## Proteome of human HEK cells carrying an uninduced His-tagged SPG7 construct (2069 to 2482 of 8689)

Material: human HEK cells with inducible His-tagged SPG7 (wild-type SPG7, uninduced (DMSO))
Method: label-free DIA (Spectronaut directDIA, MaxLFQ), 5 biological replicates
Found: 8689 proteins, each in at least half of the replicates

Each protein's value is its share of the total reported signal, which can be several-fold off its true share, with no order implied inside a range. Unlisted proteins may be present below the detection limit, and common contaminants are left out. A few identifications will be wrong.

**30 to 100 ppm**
AACS Acetoacetyl-CoA synthetase
AAGAB Alpha- and gamma-adaptin-binding protein p34
AAMP Angio-associated migratory cell protein
ACSL4 Long-chain-fatty-acid--CoA ligase 4
ACTR10 Actin-related protein 10
ADI1 Acireductone dioxygenase
ADRM1 Proteasomal ubiquitin receptor ADRM1
AGAP3 Arf-GAP with GTPase, ANK repeat and PH domain-containing protein 3
AHNAK Neuroblast differentiation-associated protein AHNAK
AIMP2 Aminoacyl tRNA synthase complex-interacting multifunctional protein 2
AKR7A2 Aflatoxin B1 aldehyde reductase member 2
AKT2 RAC-beta serine/threonine-protein kinase
ALDH6A1 Methylmalonate-semialdehyde/malonate-semialdehyde dehydrogenase [acylating], mitochondrial
ANK2 Ankyrin-2
ANKLE2 Ankyrin repeat and LEM domain-containing protein 2
APOL2 Apolipoprotein L2
ARID1A AT-rich interactive domain-containing protein 1A
ARMC1 Armadillo repeat-containing protein 1
ARMC6 Armadillo repeat-containing protein 6
ARMT1 Damage-control phosphatase ARMT1
ASDURF ASNSD1 upstream open reading frame protein
ATF7IP Activating transcription factor 7-interacting protein 1
ATP2C1 Calcium-transporting ATPase type 2C member 1
ATP6V1E1 V-type proton ATPase subunit E 1
ATPAF1 ATP synthase mitochondrial F1 complex assembly factor 1
ATRX Transcriptional regulator ATRX
AUH Methylglutaconyl-CoA hydratase, mitochondrial
AURKB Aurora kinase B
B4GAT1 Beta-1,4-glucuronyltransferase 1
BCL7C B-cell CLL/lymphoma 7 protein family member C
BCR Breakpoint cluster region protein
BPNT1 3'(2'),5'-bisphosphate nucleotidase 1
BPNT2 Golgi-resident adenosine 3',5'-bisphosphate 3'-phosphatase
BRD8 Bromodomain-containing protein 8
BUB1B Mitotic checkpoint serine/threonine-protein kinase BUB1 beta
C1orf122 Uncharacterized protein C1orf122
CAMLG Guided entry of tail-anchored proteins factor CAMLG
CAVIN1 Caveolae-associated protein 1
CBFB Core-binding factor subunit beta
CCDC22 Coiled-coil domain-containing protein 22
CCDC86 Coiled-coil domain-containing protein 86
CCDC93 Coiled-coil domain-containing protein 93
CCS Copper chaperone for superoxide dismutase
CDC45 Cell division control protein 45 homolog
CDK5RAP3 CDK5 regulatory subunit-associated protein 3
CDKN2A Cyclin-dependent kinase inhibitor 2A
CDKN2AIP CDKN2A-interacting protein
CDV3 Protein CDV3 homolog
CFAP298 Cilia- and flagella-associated protein 298
CFDP1 Craniofacial development protein 1
CGGBP1 CGG triplet repeat-binding protein 1
CHD8 Chromodomain-helicase-DNA-binding protein 8
CHERP Calcium homeostasis endoplasmic reticulum protein
CHORDC1 Cysteine and histidine-rich domain-containing protein 1
CIT Citron Rho-interacting kinase
CLIP1 CAP-Gly domain-containing linker protein 1
CMAS N-acylneuraminate cytidylyltransferase
CNN2 Calponin-2
COG4 Conserved oligomeric Golgi complex subunit 4
COPS7B COP9 signalosome complex subunit 7b
COQ5 2-methoxy-6-polyprenyl-1,4-benzoquinol methylase, mitochondrial
CPOX Oxygen-dependent coproporphyrinogen-III oxidase, mitochondrial
CPSF3 Cleavage and polyadenylation specificity factor subunit 3
CRELD2 Protein disulfide isomerase CRELD2
CRNKL1 Crooked neck-like protein 1
CSNK2B Casein kinase II subunit beta
CSTF2T Cleavage stimulation factor subunit 2 tau variant
CUL4A Cullin-4A
CWC22 Pre-mRNA-splicing factor CWC22 homolog
CYC1 Cytochrome c1, heme protein, mitochondrial
CZIB CXXC motif containing zinc binding protein
DAZAP1 DAZ-associated protein 1
DCAF7 DDB1- and CUL4-associated factor 7
DCTN2 Dynactin subunit 2
DCTN3 Dynactin subunit 3
DCUN1D5 DCN1-like protein 5
DDX31 ATP-dependent DNA helicase DDX31
DDX41 Probable ATP-dependent RNA helicase DDX41
DDX49 Probable ATP-dependent RNA helicase DDX49
DDX55 ATP-dependent RNA helicase DDX55
DHRS7 Dehydrogenase/reductase SDR family member 7
DHX29 ATP-dependent RNA helicase DHX29
DHX36 ATP-dependent DNA/RNA helicase DHX36
DHX8 ATP-dependent RNA helicase DHX8
DICER1 Endoribonuclease Dicer
DIMT1 Dimethyladenosine transferase
DLG1 Disks large homolog 1
DMAC1 Distal membrane-arm assembly complex protein 1
DMAP1 DNA methyltransferase 1-associated protein 1
DNAJA2 DnaJ homolog subfamily A member 2
DNAJC1 DnaJ homolog subfamily C member 1
DPH2 2-(3-amino-3-carboxypropyl)histidine synthase subunit 2
DPP3 Dipeptidyl peptidase 3
DRG2 Developmentally-regulated GTP-binding protein 2
DST Dystonin
DYNC2H1 Cytoplasmic dynein 2 heavy chain 1
EARS2 Nondiscriminating glutamyl-tRNA synthetase EARS2, mitochondrial
EED Polycomb protein EED
EEF1A2 Elongation factor 1-alpha 2
EFL1 Elongation factor-like GTPase 1
EHMT1 Histone-lysine N-methyltransferase EHMT1
EIF2A Eukaryotic translation initiation factor 2A
EIF2B1 Translation initiation factor eIF2B subunit alpha
EIF4A2 Eukaryotic initiation factor 4A-II
ENPP4 Bis(5'-adenosyl)-triphosphatase ENPP4
ENSA Alpha-endosulfine
EPDR1 Mammalian ependymin-related protein 1
ERAP2 Endoplasmic reticulum aminopeptidase 2
ESRP2 Epithelial splicing regulatory protein 2
EXOSC4 Exosome complex component RRP41
EXOSC5 Exosome complex component RRP46
FAF2 FAS-associated factor 2
FAHD1 Oxaloacetate tautomerase FAHD1, mitochondrial
FAIM Fas apoptotic inhibitory molecule 1
FAM111B Serine protease FAM111B
FAM114A2 Protein FAM114A2
FAM169A Soluble lamin-associated protein of 75 kDa
FASTKD2 FAST kinase domain-containing protein 2, mitochondrial
FHIP2A FHF complex subunit HOOK interacting protein 2A
FHOD1 FH1/FH2 domain-containing protein 1
FKBP11 Peptidyl-prolyl cis-trans isomerase FKBP11
FLII Protein flightless-1 homolog
FLYWCH2 FLYWCH family member 2
FNBP1 Formin-binding protein 1
FOXC1 Forkhead box protein C1
FOXRED2 FAD-dependent oxidoreductase domain-containing protein 2
FTO Alpha-ketoglutarate-dependent dioxygenase FTO
FTSJ1 tRNA (cytidine(32)/guanosine(34)-2'-O)-methyltransferase
FUCA1 Tissue alpha-L-fucosidase
FUCA2 Plasma alpha-L-fucosidase
FXR1 RNA-binding protein FXR1
GADD45GIP1 Large ribosomal subunit protein mL64
GALK1 Galactokinase
GALNT12 Polypeptide N-acetylgalactosaminyltransferase 12
GFUS GDP-L-fucose synthase
GGA1 ADP-ribosylation factor-binding protein GGA1
GLG1 Golgi apparatus protein 1
GMPPA Mannose-1-phosphate guanylyltransferase regulatory subunit alpha
GNL3L Guanine nucleotide-binding protein-like 3-like protein
GOLGA2 Golgin subfamily A member 2
GOLM1 Golgi membrane protein 1
GOPC Golgi-associated PDZ and coiled-coil motif-containing protein
GPAA1 GPI-anchor transamidase component GPAA1
GPN1 GPN-loop GTPase 1
GRB2 Growth factor receptor-bound protein 2
GRK2 Beta-adrenergic receptor kinase 1
GRWD1 Glutamate-rich WD repeat-containing protein 1
GTF2B Transcription initiation factor IIB
HARS2 Histidine--tRNA ligase, mitochondrial
HAT1 Histone acetyltransferase type B catalytic subunit
HAX1 HCLS1-associated protein X-1
HEATR3 HEAT repeat-containing protein 3
HEXIM1 Protein HEXIM1
HLA-C HLA class I histocompatibility antigen, C alpha chain
HMG20A High mobility group protein 20A
HOXA13 Homeobox protein Hox-A13
IGBP1 Immunoglobulin-binding protein 1
IGF2R Cation-independent mannose-6-phosphate receptor
INTS13 Integrator complex subunit 13
INTS14 Integrator complex subunit 14
ISCA1 Iron-sulfur cluster assembly 1 homolog, mitochondrial
ITPK1 Inositol-tetrakisphosphate 1-kinase
KAT7 Histone acetyltransferase KAT7
KATNA1 Katanin p60 ATPase-containing subunit A1
KIF22 Kinesin-like protein KIF22
KLHL15 Kelch-like protein 15
KNOP1 Lysine-rich nucleolar protein 1
LCMT1 Leucine carboxyl methyltransferase 1
LEMD2 LEM domain-containing protein 2
LEMD3 Inner nuclear membrane protein Man1
LIPA Lysosomal acid lipase/cholesteryl ester hydrolase
LMAN2L VIP36-like protein
LRWD1 Leucine-rich repeat and WD repeat-containing protein 1
MANF Mesencephalic astrocyte-derived neurotrophic factor
MAOA Amine oxidase [flavin-containing] A
MAP2K1 Dual specificity mitogen-activated protein kinase kinase 1
MAP2K2 Dual specificity mitogen-activated protein kinase kinase 2
MAP2K6 Dual specificity mitogen-activated protein kinase kinase 6
MAPK3 Mitogen-activated protein kinase 3
MARK3 MAP/microtubule affinity-regulating kinase 3
MCAM Cell surface glycoprotein MUC18
MCAT Malonyl-CoA-acyl carrier protein transacylase, mitochondrial
MCMBP Mini-chromosome maintenance complex-binding protein
MECP2 Methyl-CpG-binding protein 2
MEN1 Menin
METTL1 tRNA (guanine-N(7)-)-methyltransferase
METTL2B tRNA N(3)-cytidine methyltransferase METTL2B
MON2 Protein MON2 homolog
MORF4L1 Mortality factor 4-like protein 1
MOSPD2 Motile sperm domain-containing protein 2
MPST 3-mercaptopyruvate sulfurtransferase
MRPL13 Large ribosomal subunit protein uL13m
MRPL21 Large ribosomal subunit protein bL21m
MRPL24 Large ribosomal subunit protein uL24m
MRPL28 Large ribosomal subunit protein bL28m
MRPL34 Large ribosomal subunit protein bL34m
MRPL37 Large ribosomal subunit protein mL37
MRPL44 Large ribosomal subunit protein mL44
MRPL58 Large ribosomal subunit protein mL62
MRPL9 Large ribosomal subunit protein bL9m
MRPS11 Small ribosomal subunit protein uS11m
MRPS17 Small ribosomal subunit protein uS17m
MRPS5 Small ribosomal subunit protein uS5m
MRPS6 Small ribosomal subunit protein bS6m
MSH3 DNA mismatch repair protein Msh3
MT-ATP6 ATP synthase F(0) complex subunit a
MTFP1 Mitochondrial fission process protein 1
MTR Methionine synthase
MYO18A Unconventional myosin-XVIIIa
NAA25 N-alpha-acetyltransferase 25, NatB auxiliary subunit
NAPG Gamma-soluble NSF attachment protein
NCAPD3 Condensin-2 complex subunit D3
NCAPG2 Condensin-2 complex subunit G2
NCAPH2 Condensin-2 complex subunit H2
NDC1 Nucleoporin NDC1
NDC80 Kinetochore protein NDC80 homolog
NDUFA12 NADH dehydrogenase [ubiquinone] 1 alpha subcomplex subunit 12
NDUFA13 NADH dehydrogenase [ubiquinone] 1 alpha subcomplex subunit 13
NDUFAF3 NADH dehydrogenase [ubiquinone] 1 alpha subcomplex assembly factor 3
NDUFAF4 NADH dehydrogenase [ubiquinone] 1 alpha subcomplex assembly factor 4
NEMF Ribosome quality control complex subunit NEMF
NFIC Nuclear factor 1 C-type
NIT2 Omega-amidase NIT2
NME4 Nucleoside diphosphate kinase, mitochondrial
NMNAT1 Nicotinamide/nicotinic acid mononucleotide adenylyltransferase 1
NOC4L Nucleolar complex protein 4 homolog
NOL8 Nucleolar protein 8
NOP14 Nucleolar protein 14
NOP53 Ribosome biogenesis protein NOP53
NPC1 NPC intracellular cholesterol transporter 1
NPC2 NPC intracellular cholesterol transporter 2
NPM3 Nucleoplasmin-3
NR2F1 COUP transcription factor 1
NRF1 Nuclear respiratory factor 1
NSDHL Sterol-4-alpha-carboxylate 3-dehydrogenase, decarboxylating
NSMCE3 Non-structural maintenance of chromosomes element 3 homolog
NT5DC2 5'-nucleotidase domain-containing protein 2
NUBP2 Cytosolic Fe-S cluster assembly factor NUBP2
NUDT19 Acyl-coenzyme A diphosphatase NUDT19
OAS3 2'-5'-oligoadenylate synthase 3
OGFOD1 Prolyl 3-hydroxylase OGFOD1
ORC3 Origin recognition complex subunit 3
ORC4 Origin recognition complex subunit 4
OS9 Protein OS-9
OXA1L Mitochondrial inner membrane protein OXA1L
OXR1 Oxidation resistance protein 1
PAPSS2 Bifunctional 3'-phosphoadenosine 5'-phosphosulfate synthase 2
PARD3 Partitioning defective 3 homolog
PBRM1 Protein polybromo-1
PCYT2 Ethanolamine-phosphate cytidylyltransferase
PDCL Phosducin-like protein
PDK3 [Pyruvate dehydrogenase (acetyl-transferring)] kinase isozyme 3, mitochondrial
PDLIM1 PDZ and LIM domain protein 1
PDLIM7 PDZ and LIM domain protein 7
PDXK Pyridoxal kinase
PEA15 Astrocytic phosphoprotein PEA-15
PEX14 Peroxisomal membrane protein PEX14
PGLS 6-phosphogluconolactonase
PGP Glycerol-3-phosphate phosphatase
PIK3C3 Phosphatidylinositol 3-kinase catalytic subunit type 3
PITHD1 PITH domain-containing protein 1
PNKP Bifunctional polynucleotide phosphatase/kinase
PNO1 RNA-binding protein PNO1
POLD1 DNA polymerase delta catalytic subunit
POLR1D DNA-directed RNA polymerases I and III subunit RPAC2
POLR3C DNA-directed RNA polymerase III subunit RPC3
POLR3F DNA-directed RNA polymerase III subunit RPC6
PPIH Peptidyl-prolyl cis-trans isomerase H
PPP1R10 Serine/threonine-protein phosphatase 1 regulatory subunit 10
PRC1 Protein regulator of cytokinesis 1
PREP Prolyl endopeptidase
PRMT5 Protein arginine N-methyltransferase 5
PSAP Prosaposin
PSMB7 Proteasome subunit beta type-7
PTGFRN Prostaglandin F2 receptor negative regulator
PTK7 Inactive tyrosine-protein kinase 7
PTMS Parathymosin
PTPN9 Tyrosine-protein phosphatase non-receptor type 9
PUS7L Pseudouridylate synthase PUS7L
PWP1 Periodic tryptophan protein 1 homolog
RAB22A Ras-related protein Rab-22A
RAB29 Ras-related protein Rab-7L1
RAB6B Ras-related protein Rab-6B
RAB9A Ras-related protein Rab-9A
RABGGTA Geranylgeranyl transferase type-2 subunit alpha
RAD23A UV excision repair protein RAD23 homolog A
RALBP1 RalA-binding protein 1
RARS2 Probable arginine--tRNA ligase, mitochondrial
RBBP5 Retinoblastoma-binding protein 5
RBM19 Probable RNA-binding protein 19
RBM42 RNA-binding protein 42
RBMX2 RNA-binding motif protein, X-linked 2
RBP7 Retinoid-binding protein 7
RCOR1 REST corepressor 1
RDH13 Retinol dehydrogenase 13
RHOT2 Mitochondrial Rho GTPase 2
RIOK1 Serine/threonine-protein kinase RIO1
RMDN3 Regulator of microtubule dynamics protein 3
RNASEH2B Ribonuclease H2 subunit B
ROCK2 Rho-associated protein kinase 2
RPL31 Large ribosomal subunit protein eL31
RPL32 Large ribosomal subunit protein eL32
RPL35A Large ribosomal subunit protein eL33
RPP30 Ribonuclease P protein subunit p30
RPTOR Regulatory-associated protein of mTOR
RRAGA Ras-related GTP-binding protein A
RRM2B Ribonucleoside-diphosphate reductase subunit M2 B
RSU1 Ras suppressor protein 1
RWDD1 RWD domain-containing protein 1
SCAF4 SR-related and CTD-associated factor 4
SCAMP4 Secretory carrier-associated membrane protein 4
SCO2 Protein SCO2 homolog, mitochondrial
SDAD1 Protein SDA1 homolog
SEC24A Protein transport protein Sec24A
SEC24B Protein transport protein Sec24B
SERPINB1 Leukocyte elastase inhibitor
SETD7 Histone-lysine N-methyltransferase SETD7
SH3BGRL Adapter SH3BGRL
SHOC2 Leucine-rich repeat protein SHOC-2
SLC1A3 Excitatory amino acid transporter 1
SLC4A1AP Kanadaptin
SLC4A2 Anion exchange protein 2
SLFN11 Schlafen family member 11
SLU7 Pre-mRNA-splicing factor SLU7
SMAD5 Mothers against decapentaplegic homolog 5
SMARCA1 SWI/SNF-related matrix-associated actin-dependent regulator of chromatin subfamily A member 1
SNIP1 Smad nuclear-interacting protein 1
SNRPB Small nuclear ribonucleoprotein-associated proteins B and B'
SNX12 Sorting nexin-12
SNX27 Sorting nexin-27
SNX5 Sorting nexin-5
SPCS2 Signal peptidase complex subunit 2
SPTBN2 Spectrin beta chain, non-erythrocytic 2
SQOR Sulfide:quinone oxidoreductase, mitochondrial
STRN3 Striatin-3
STX4 Syntaxin-4
STXBP3 Syntaxin-binding protein 3
SUGP1 SURP and G-patch domain-containing protein 1
SUMO1 Small ubiquitin-related modifier 1
SURF6 Surfeit locus protein 6
SYNGR2 Synaptogyrin-2
SYNJ2BP Synaptojanin-2-binding protein
TACC3 Transforming acidic coiled-coil-containing protein 3
TAF6 Transcription initiation factor TFIID subunit 6
TBC1D24 TBC1 domain family member 24
TBC1D4 TBC1 domain family member 4
TBRG4 FAST kinase domain-containing protein 4
TCEAL4 Transcription elongation factor A protein-like 4
TENT4B Terminal nucleotidyltransferase 4B
TFG Protein TFG
TIMELESS Protein timeless homolog
TM9SF1 Transmembrane 9 superfamily member 1
TMEM214 Transmembrane protein 214
TMEM30A Cell cycle control protein 50A
TNKS1BP1 182 kDa tankyrase-1-binding protein
TNRC6A Trinucleotide repeat-containing gene 6A protein
TOM1L1 TOM1-like protein 1
TOR1B Torsin-1B
TPRKB EKC/KEOPS complex subunit TPRKB
TRAFD1 TRAF-type zinc finger domain-containing protein 1
TRAPPC2L Trafficking protein particle complex subunit 2-like protein
TRAPPC3 Trafficking protein particle complex subunit 3
TRIM24 Transcription intermediary factor 1-alpha
TRIM26 Tripartite motif-containing protein 26
TRIM27 Zinc finger protein RFP
TRIP12 E3 ubiquitin-protein ligase TRIP12
TRIP6 Thyroid receptor-interacting protein 6
TRMT1L tRNA (guanine(27)-N(2))-dimethyltransferase
TRNT1 CCA tRNA nucleotidyltransferase 1, mitochondrial
TTC1 Tetratricopeptide repeat protein 1
TTC4 Tetratricopeptide repeat protein 4
TUBB2A Tubulin beta-2A chain
TUBGCP3 Gamma-tubulin complex component 3
TUBGCP4 Gamma-tubulin complex component 4
TWF2 Twinfilin-2
TXNDC9 Thioredoxin domain-containing protein 9
UBE3A Ubiquitin-protein ligase E3A
UBE4A Ubiquitin conjugation factor E4 A
UBLCP1 Ubiquitin-like domain-containing CTD phosphatase 1
UBXN7 UBX domain-containing protein 7
UPF3B Regulator of nonsense transcripts 3B
UQCC1 Ubiquinol-cytochrome c reductase complex assembly factor 1
UQCC2 Ubiquinol-cytochrome c reductase complex assembly factor 2
URB1 Nucleolar pre-ribosomal-associated protein 1
USP16 Ubiquitin carboxyl-terminal hydrolase 16
USP39 Ubiquitin carboxyl-terminal hydrolase 39
USP48 Ubiquitin carboxyl-terminal hydrolase 48
UTP25 U3 small nucleolar RNA-associated protein 25 homolog
UTRN Utrophin
UXT Protein UXT
VAPB Vesicle-associated membrane protein-associated protein B/C
VPS26B Vacuolar protein sorting-associated protein 26B
VPS35L VPS35 endosomal protein-sorting factor-like
VPS4B Vacuolar protein sorting-associated protein 4B
VPS52 Vacuolar protein sorting-associated protein 52 homolog
WAPL Wings apart-like protein homolog
WDR11 WD repeat-containing protein 11
WDR4 tRNA (guanine-N(7)-)-methyltransferase non-catalytic subunit WDR4
WDR70 WD repeat-containing protein 70
WDR75 WD repeat-containing protein 75
WFS1 Wolframin
WRNIP1 ATPase WRNIP1
WTAP Pre-mRNA-splicing regulator WTAP
XPNPEP1 Xaa-Pro aminopeptidase 1
XRCC4 DNA repair protein XRCC4
YES1 Tyrosine-protein kinase Yes
YPEL5 Protein yippee-like 5
ZBTB10 Zinc finger and BTB domain-containing protein 10
ZC3H13 Zinc finger CCCH domain-containing protein 13
ZC3H7B Zinc finger CCCH domain-containing protein 7B
ZCCHC8 Zinc finger CCHC domain-containing protein 8
ZMYM2 Zinc finger MYM-type protein 2
ZNF512 Zinc finger protein 512
ZNF768 Zinc finger protein 768